BSD domain-containing protein (CTHT_0041350), Chaetomium thermophilum

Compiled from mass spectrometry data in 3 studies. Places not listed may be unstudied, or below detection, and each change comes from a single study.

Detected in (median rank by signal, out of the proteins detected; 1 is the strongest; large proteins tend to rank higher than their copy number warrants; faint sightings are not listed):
cultured cells [#680 of 5000 (1 study)]
mycelium [#2300 of 3700 (1 study)]

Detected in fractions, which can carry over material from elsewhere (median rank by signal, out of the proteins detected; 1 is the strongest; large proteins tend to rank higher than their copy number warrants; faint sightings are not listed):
cultured cells, high-molecular-weight SEC fractions [#410 of 3000 (1 study)]